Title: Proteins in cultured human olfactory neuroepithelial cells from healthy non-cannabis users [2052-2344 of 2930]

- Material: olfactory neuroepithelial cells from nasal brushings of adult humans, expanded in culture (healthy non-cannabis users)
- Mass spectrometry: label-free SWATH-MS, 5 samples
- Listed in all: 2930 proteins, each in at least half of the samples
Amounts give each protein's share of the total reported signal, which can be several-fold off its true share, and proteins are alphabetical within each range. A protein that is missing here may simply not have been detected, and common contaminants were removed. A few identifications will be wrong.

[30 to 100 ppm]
- AAAS Aladin [Q9NRG9]
- AAMP Angio-associated migratory cell protein [C9JG97]
- ABCC4 ATP-binding cassette sub-family C member 4 [O15439]
- ABCF3 ATP-binding cassette sub-family F member 3 [Q9NUQ8]
- ACIN1 Apoptotic chromatin condensation inducer in the nucleus [E7EQT4]
- ADAR Double-stranded RNA-specific adenosine deaminase [P55265]
- AFG3L2 Mitochondrial inner membrane m-AAA protease component AFG3L2 [Q9Y4W6]
- AGFG1 Arf-GAP domain and FG repeat-containing protein 1 [P52594]
- AGL Glycogen debranching enzyme [P35573]
- AIDA Axin interactor, dorsalization-associated protein [Q96BJ3]
- ALAD Delta-aminolevulinic acid dehydratase [P13716]
- ALG1 Chitobiosyldiphosphodolichol beta-mannosyltransferase [Q9BT22]
- ALG2 Alpha-1,3/1,6-mannosyltransferase ALG2 [Q9H553]
- ANTXR1 Anthrax toxin receptor 1 [Q9H6X2]
- AP2S1 AP-2 complex subunit sigma [P53680]
- ARMCX2 Armadillo repeat-containing X-linked protein 2 [Q7L311]
- ASAP1 Arf-GAP with SH3 domain, ANK repeat and PH domain-containing protein 1 [A0A0A0MRE5]
- ASCC3 Activating signal cointegrator 1 complex subunit 3 [Q8N3C0]
- ATAD3B ATPase family AAA domain-containing protein 3B [Q5T9A4]
- ATG7 Ubiquitin-like modifier-activating enzyme ATG7 [O95352]
- AXL Tyrosine-protein kinase receptor UFO [P30530]
- BCCIP BRCA2 and CDKN1A-interacting protein [Q9P287]
- BICD2 Protein bicaudal D homolog 2 [Q8TD16]
- BRIX1 Ribosome biogenesis protein BRX1 homolog [Q8TDN6]
- BYSL Bystin [Q13895]
- CACNA2D1 Voltage-dependent calcium channel subunit alpha-2/delta-1 [P54289]
- CBFB Core-binding factor subunit beta [Q13951]
- CBX1 Chromobox protein homolog 1 [J3KS05]
- CBX5 Chromobox protein homolog 5 [P45973]
- CCDC6 Coiled-coil domain-containing protein 6 [Q16204]
- CD2BP2 CD2 antigen cytoplasmic tail-binding protein 2 [O95400]
- CDC42EP2 Cdc42 effector protein 2 [O14613]
- CDC42EP3 Cdc42 effector protein 3 [C9JEZ4]
- CDC73 Parafibromin [Q6P1J9]
- CDK11B Cyclin-dependent kinase 11B [A0A0D9SER5]
- CDK5 Cyclin-dependent kinase 5 [Q00535]
- CDKN2AIP CDKN2A-interacting protein [Q9NXV6]
- CEBPZ CCAAT/enhancer-binding protein zeta [Q03701]
- CEP170 Centrosomal protein of 170 kDa [Q5SW79]
- CETN2 Centrin-2 [P41208]
- CHID1 Chitinase domain-containing protein 1 [Q9BWS9]
- CLCC1 Chloride channel CLIC-like protein 1 [Q96S66]
- CLMP CXADR-like membrane protein [Q9H6B4]
- CLPTM1L Lipid scramblase CLPTM1L [Q96KA5]
- CNPY4 Protein canopy homolog 4 [Q8N129]
- COL18A1 Collagen alpha-1(XVIII) chain [P39060]
- COL4A1 Collagen alpha-1(IV) chain [P02462]
- COL8A1 Collagen alpha-1(VIII) chain [P27658]
- COMMD9 COMM domain-containing protein 9 [Q9P000]
- CPA4 Carboxypeptidase A4 [Q9UI42]
- CPPED1 Serine/threonine-protein phosphatase CPPED1 [Q9BRF8]
- CPSF1 Cleavage and polyadenylation specificity factor subunit 1 [Q10570]
- CPT2 Carnitine O-palmitoyltransferase 2, mitochondrial [A0A1B0GWC0]
- CRYAB Alpha-crystallin B chain [E9PR44]
- CSNK1A1 Casein kinase I isoform alpha [P48729]
- CSNK2A2 Casein kinase II subunit alpha' [P19784]
- CSTF2 Cleavage stimulation factor subunit 2 [P33240]
- CTBP2 C-terminal-binding protein 2 [Q5SQP8]
- CTSK Cathepsin K [P43235]
- CUL4A Cullin-4A [Q13619]
- CUL5 Cullin-5 [Q93034]
- DCPS m7GpppX diphosphatase [Q96C86]
- DDX56 Probable ATP-dependent RNA helicase DDX56 [Q9NY93]
- DENR Density-regulated protein [O43583]
- DHX30 ATP-dependent RNA helicase DHX30 [Q7L2E3]
- DIAPH1 Protein diaphanous homolog 1 [A0A0G2JH68]
- DNASE2 Deoxyribonuclease-2-alpha [O00115]
- DOCK5 Dedicator of cytokinesis protein 5 [Q9H7D0]
- DPP7 Dipeptidyl peptidase 2 [Q9UHL4]
- DST Dystonin [Q03001]
- DUT Deoxyuridine 5'-triphosphate nucleotidohydrolase, mitochondrial [P33316]
- E7EQ34 Golgi SNAP receptor complex member 2
- ECE1 Endothelin-converting enzyme 1 [P42892]
- ECM1 Extracellular matrix protein 1 [Q16610]
- EIF1 Eukaryotic translation initiation factor 1 [P41567]
- ELOB Elongin-B [Q15370]
- EMC4 ER membrane protein complex subunit 4 [Q5J8M3]
- ERH Enhancer of rudimentary homolog [P84090]
- ETFDH Electron transfer flavoprotein-ubiquinone oxidoreductase, mitochondrial [Q16134]
- EXOC1 Exocyst complex component 1 [Q9NV70]
- EXOC3 Exocyst complex component 3 [O60645]
- FAF1 FAS-associated factor 1 [Q9UNN5]
- FAM162A Protein FAM162A [Q96A26]
- FAR1 Fatty acyl-CoA reductase 1 [Q8WVX9]
- FAT1 Protocadherin Fat 1 [A0A087WVP1]
- FKBP5 Peptidyl-prolyl cis-trans isomerase FKBP5 [Q13451]
- FOXK1 Forkhead box protein K1 [P85037]
- FRYL Protein furry homolog-like [O94915]
- FUT8 Alpha-(1,6)-fucosyltransferase [Q9BYC5]
- FXR2 RNA-binding protein FXR2 [P51116]
- GATAD2A Transcriptional repressor p66-alpha [Q86YP4]
- GCDH Glutaryl-CoA dehydrogenase, mitochondrial [Q92947]
- GJA1 Gap junction alpha-1 protein [P17302]
- GLIPR2 Golgi-associated plant pathogenesis-related protein 1 [Q9H4G4]
- GLYR1 Cytokine-like nuclear factor N-PAC [Q49A26]
- GMFB Glia maturation factor beta [P60983]
- GMPR2 GMP reductase [H0YNJ6]
- GOLGA5 Golgin subfamily A member 5 [Q8TBA6]
- GOLGB1 Golgin subfamily B member 1 [Q14789]
- GOLM2 Protein GOLM2 [Q6P4E1]
- GOPC Golgi-associated PDZ and coiled-coil motif-containing protein [Q9HD26]
- GRAMD2B GRAM domain-containing protein 2B [Q96HH9]
- GRWD1 Glutamate-rich WD repeat-containing protein 1 [Q9BQ67]
- GTPBP1 GTP-binding protein 1 [O00178]
- HACL1 2-hydroxyacyl-CoA lyase 1 [Q9UJ83]
- HAT1 Histone acetyltransferase type B catalytic subunit [O14929]
- HBS1L HBS1-like protein [Q9Y450]
- HCCS Holocytochrome c-type synthase [P53701]
- HDAC1 Histone deacetylase 1 [Q13547]
- HDHD5 Haloacid dehalogenase-like hydrolase domain-containing 5 [Q9BXW7]
- HLA-B HLA class I histocompatibility antigen, B alpha chain [P01889]
- IFI35 Interferon-induced 35 kDa protein [P80217]
- IFITM3 Interferon-induced transmembrane protein 3 [E9PS44]
- IMPDH1 Inosine-5'-monophosphate dehydrogenase 1 [P20839]
- IQGAP3 Ras GTPase-activating-like protein IQGAP3 [Q86VI3]
- IST1 IST1 homolog [H3BUI0]
- JUP Junction plakoglobin [P14923]
- LACTB2 Endoribonuclease LACTB2 [Q53H82]
- LDLR Low-density lipoprotein receptor [J3KMZ9]
- LGALS3BP Galectin-3-binding protein [Q08380]
- LIN7C Protein lin-7 homolog C [Q9NUP9]
- LMCD1 LIM and cysteine-rich domains protein 1 [Q9NZU5]
- LOX Protein-lysine 6-oxidase [P28300]
- LPCAT1 Lysophosphatidylcholine acyltransferase 1 [Q8NF37]
- LRP10 Low-density lipoprotein receptor-related protein 10 [Q7Z4F1]
- LRRC8A Volume-regulated anion channel subunit LRRC8A [Q8IWT6]
- LRRFIP2 Leucine-rich repeat flightless-interacting protein 2 [Q9Y608]
- LSM4 U6 snRNA-associated Sm-like protein LSm4 [Q9Y4Z0]
- LTBP1 Latent-transforming growth factor beta-binding protein 1 [Q14766]
- LUZP1 Leucine zipper protein 1 [Q86V48]
- M6PR Cation-dependent mannose-6-phosphate receptor [P20645]
- MAP2K3 Dual specificity mitogen-activated protein kinase kinase 3 [P46734]
- MAP4K4 Mitogen-activated protein kinase kinase kinase kinase 4, isoform CRA_c [G3XAA2]
- MESD LRP chaperone MESD [Q14696]
- MFSD10 Major facilitator superfamily domain-containing protein 10 [Q14728]
- MICOS13 MICOS complex subunit MIC13 [Q5XKP0]
- MMP1 Interstitial collagenase [P03956]
- MMP2 72 kDa type IV collagenase [P08253]
- MOB1A MOB kinase activator 1A [Q9H8S9]
- MOV10 Helicase MOV-10 [Q9HCE1]
- MPZL1 Myelin protein zero-like protein 1 [O95297]
- MRPL19 Large ribosomal subunit protein bL19m [P49406]
- MRPL50 Large ribosomal subunit protein mL50 [Q8N5N7]
- MRPL58 Large ribosomal subunit protein mL62 [Q14197]
- MRPS16 Small ribosomal subunit protein bS16m [Q9Y3D3]
- MRPS23 Small ribosomal subunit protein mS23 [Q9Y3D9]
- MRPS9 Small ribosomal subunit protein uS9m [P82933]
- MSH6 DNA mismatch repair protein Msh6 [P52701]
- MTA1 Metastasis-associated protein MTA1 [Q13330]
- MTCH2 Mitochondrial carrier homolog 2 [Q9Y6C9]
- MTREX Exosome RNA helicase MTR4 [P42285]
- MTX1 Metaxin-1 [Q13505]
- NAGA Alpha-N-acetylgalactosaminidase [P17050]
- NAPG Gamma-soluble NSF attachment protein [Q99747]
- NCAPG Condensin complex subunit 3 [Q9BPX3]
- NCAPH Condensin complex subunit 2 [E9PHA2]
- NFKB2 Nuclear factor NF-kappa-B p100 subunit [Q00653]
- NHERF1 Na(+)/H(+) exchange regulatory cofactor NHE-RF1 [O14745]
- NHERF2 Na(+)/H(+) exchange regulatory cofactor NHE-RF2 [Q15599]
- NLN Neurolysin, mitochondrial [Q9BYT8]
- NOC2L Nucleolar complex protein 2 homolog [Q9Y3T9]
- NOLC1 Nucleolar and coiled-body phosphoprotein 1 [A0A0A0MRM9]
- NR3C1 Glucocorticoid receptor [P04150]
- NRAS GTPase NRas [P01111]
- NT5C 5'(3')-deoxyribonucleotidase, cytosolic type [Q8TCD5]
- NT5DC1 5'-nucleotidase domain-containing protein 1 [Q5TFE4]
- NT5DC2 5'-nucleotidase domain-containing protein 2 [Q9H857]
- NUP107 Nuclear pore complex protein Nup107 [P57740]
- NUP160 Nuclear pore complex protein Nup160 [Q12769]
- NUP214 Nuclear pore complex protein Nup214 [P35658]
- NUP35 Nucleoporin NUP35 [Q8NFH5]
- NUP43 Nucleoporin Nup43 [Q8NFH3]
- OGT UDP-N-acetylglucosamine--peptide N-acetylglucosaminyltransferase 110 kDa subunit [O15294]
- OSBPL3 Oxysterol-binding protein-related protein 3 [Q9H4L5]
- PAF1 RNA polymerase II-associated factor 1 homolog [Q8N7H5]
- PALS1 Protein PALS1 [Q8N3R9]
- PDPR Pyruvate dehydrogenase phosphatase regulatory subunit, mitochondrial [Q8NCN5]
- PEX14 Peroxisomal membrane protein PEX14 [O75381]
- PGAM5 Serine/threonine-protein phosphatase PGAM5, mitochondrial [Q96HS1]
- PIGU GPI-anchor transamidase component PIGU [Q9H490]
- PIP4K2A Phosphatidylinositol 5-phosphate 4-kinase type-2 alpha [P48426]
- PIP4K2C Phosphatidylinositol 5-phosphate 4-kinase type-2 gamma [Q8TBX8]
- PKD2 Polycystin-2 [Q13563]
- PLCB3 1-phosphatidylinositol 4,5-bisphosphate phosphodiesterase beta-3 [Q01970]
- PLGRKT Plasminogen receptor (KT) [Q9HBL7]
- POGLUT1 Protein O-glucosyltransferase 1 [Q8NBL1]
- POLR2C DNA-directed RNA polymerase II subunit RPB3 [P19387]
- POP1 Ribonucleases P/MRP protein subunit POP1 [Q99575]
- PPIF Peptidyl-prolyl cis-trans isomerase F, mitochondrial [P30405]
- PPIH Peptidyl-prolyl cis-trans isomerase H [O43447]
- PPIL3 Peptidyl-prolyl cis-trans isomerase [H7BZ14]
- PPP2R5C Serine/threonine-protein phosphatase 2A 56 kDa regulatory subunit gamma isoform [H0YJ75]
- PPP2R5E Serine/threonine-protein phosphatase 2A 56 kDa regulatory subunit epsilon isoform [Q16537]
- PRKACA cAMP-dependent protein kinase catalytic subunit alpha [P17612]
- PROCR Endothelial protein C receptor [Q9UNN8]
- PRORP Mitochondrial ribonuclease P catalytic subunit [O15091]
- PRP4K Serine/threonine-protein kinase PRP4 homolog [Q13523]
- PSMD6 26S proteasome non-ATPase regulatory subunit 6 [Q15008]
- PSME4 Proteasome activator complex subunit 4 [Q14997]
- PTDSS1 Phosphatidylserine synthase 1 [P48651]
- PTGES Prostaglandin E synthase [O14684]
- PTGES3L-AARSD1 PTGES3L-AARSD1 readthrough [C9J5N1]
- PTPN11 Tyrosine-protein phosphatase non-receptor type 11 [Q06124]
- PTRHD1 Putative peptidyl-tRNA hydrolase PTRHD1 [Q6GMV3]
- PTX3 Pentraxin-related protein PTX3 [P26022]
- PUM1 Pumilio homolog 1 (Drosophila), isoform CRA_b [Q5T1Z4]
- PYCR2 Pyrroline-5-carboxylate reductase 2 [Q96C36]
- RAB8A Ras-related protein Rab-8A [P61006]
- RABGAP1 Rab GTPase-activating protein 1 [Q9Y3P9]
- RAD1 Cell cycle checkpoint protein RAD1 [O60671]
- RAD21 Double-strand-break repair protein rad21 homolog [O60216]
- RAD23A UV excision repair protein RAD23 homolog A [P54725]
- RAD50 DNA repair protein RAD50 [Q92878]
- RAE1 mRNA export factor RAE1 [P78406]
- REEP5 Receptor expression-enhancing protein 5 [Q00765]
- RELCH LisH domain and HEAT repeat-containing protein KIAA1468 [A0A2R8Y566]
- RETSAT All-trans-retinol 13,14-reductase [Q6NUM9]
- RFT1 Protein RFT1 homolog [B5MDE0]
- RHOT2 Mitochondrial Rho GTPase 2 [Q8IXI1]
- ROCK1 Rho-associated protein kinase 1 [Q13464]
- RRP9 U3 small nucleolar RNA-interacting protein 2 [O43818]
- SACS Sacsin [Q9NZJ4]
- SAFB2 Scaffold attachment factor B2 [Q14151]
- SAR1B Small COPII coat GTPase SAR1B [Q9Y6B6]
- SEC62 Translocation protein SEC62 [Q99442]
- SELENOF Selenoprotein F [A0A087X1G7]
- SELENOM Selenoprotein M [Q8WWX9]
- SH2D4A SH2 domain-containing protein 4A [Q9H788]
- SH3PXD2A SH3 and PX domain-containing protein 2A [Q5TCZ1]
- SHARPIN Sharpin [Q9H0F6]
- SLC16A1 Monocarboxylate transporter 1 [P53985]
- SLC1A4 Neutral amino acid transporter A [P43007]
- SLC2A1 Solute carrier family 2, facilitated glucose transporter member 1 [P11166]
- SLC7A5 Large neutral amino acids transporter small subunit 1 [Q01650]
- SLFN5 Schlafen family member 5 [Q08AF3]
- SMC2 Structural maintenance of chromosomes protein 2 [O95347]
- SMCHD1 Structural maintenance of chromosomes flexible hinge domain-containing protein 1 [A6NHR9]
- SNAP23 Synaptosomal-associated protein 23 [O00161]
- SNRPB2 U2 small nuclear ribonucleoprotein B'' [P08579]
- SNW1 SNW domain-containing protein 1 [Q13573]
- SNX17 Sorting nexin-17 [Q15036]
- SNX5 Sorting nexin-5 [Q9Y5X3]
- SOAT1 Sterol O-acyltransferase 1 [P35610]
- SPPL2A Signal peptide peptidase-like 2A [Q8TCT8]
- SPR Sepiapterin reductase [P35270]
- SPRYD4 SPRY domain-containing protein 4 [Q8WW59]
- SRA1 Steroid receptor RNA activator 1 [Q9HD15]
- SRRM1 Serine/arginine repetitive matrix protein 1 [A9Z1X7]
- SRSF4 Serine/arginine-rich splicing factor 4 [Q08170]
- SRSF5 Serine/arginine-rich splicing factor 5 [Q13243]
- STAT6 Signal transducer and activator of transcription [A0A1W2PNW1]
- STING1 Stimulator of interferon genes protein [Q86WV6]
- STXBP1 Syntaxin-binding protein 1 [P61764]
- SUPT5H Transcription elongation factor SPT5 [O00267]
- TAF15 TATA-binding protein-associated factor 2N [Q92804]
- TAP2 Antigen peptide transporter 2 [X5CMH5]
- TBCE Tubulin-specific chaperone E [Q15813]
- TCF25 Ribosome quality control complex subunit TCF25 [Q9BQ70]
- TEX10 Testis-expressed protein 10 [Q9NXF1]
- THSD4 Thrombospondin type-1 domain-containing protein 4 [Q6ZMP0]
- THUMPD1 THUMP domain-containing protein 1 [Q9NXG2]
- TIAL1 Nucleolysin TIAR [Q01085]
- TLN2 Talin-2 [Q9Y4G6]
- TMEM11 Transmembrane protein 11, mitochondrial [P17152]
- TMEM205 Transmembrane protein 205 [K7ELQ9]
- TNPO2 Transportin-2 [O14787]
- TOR1A Torsin-1A [O14656]
- TP53I11 Tumor protein p53-inducible protein 11 [E9PPM1]
- UBA3 NEDD8-activating enzyme E1 catalytic subunit [Q8TBC4]
- UBE2L6 Ubiquitin/ISG15-conjugating enzyme E2 L6 [O14933]
- UBLCP1 Ubiquitin-like domain-containing CTD phosphatase 1 [Q8WVY7]
- UBQLN1 Ubiquilin-1 [Q9UMX0]
- UBQLN2 Ubiquilin-2 [Q9UHD9]
- UQCRB Cytochrome b-c1 complex subunit 7 [P14927]
- UROD Uroporphyrinogen decarboxylase [P06132]
- USP15 Ubiquitin carboxyl-terminal hydrolase 15 [Q9Y4E8]
- USP39 Ubiquitin carboxyl-terminal hydrolase 39 [Q53GS9]
- VAMP7 Vesicle-associated membrane protein 7 [P51809]
- VPS26B Vacuolar protein sorting-associated protein 26B [Q4G0F5]
- VPS28 Vacuolar protein sorting-associated protein 28 homolog [Q9UK41]
- VPS35L VPS35 endosomal protein sorting factor-like [E7EWW0]
- WASHC4 WASH complex subunit 4 [A0A087X256]
- WASL Actin nucleation-promoting factor WASL [O00401]
- WDFY1 WD repeat and FYVE domain-containing protein 1 [Q8IWB7]
- WIPF1 WAS/WASL-interacting protein family member 1 [O43516]
- YIF1A Protein YIF1A [A6NGW1]
- YIF1B Protein YIF1B [Q5BJH7]
- YIPF5 Protein YIPF5 [Q969M3]
- YTHDC1 YTH domain-containing protein 1 [J3QR07]
- ZC3H14 Zinc finger CCCH domain-containing protein 14 [Q6PJT7]
- ZC3H7B Zinc finger CCCH domain-containing protein 7B [Q9UGR2]
- ZPR1 Zinc finger protein ZPR1 [O75312]
- ZW10 Centromere/kinetochore protein zw10 homolog [O43264]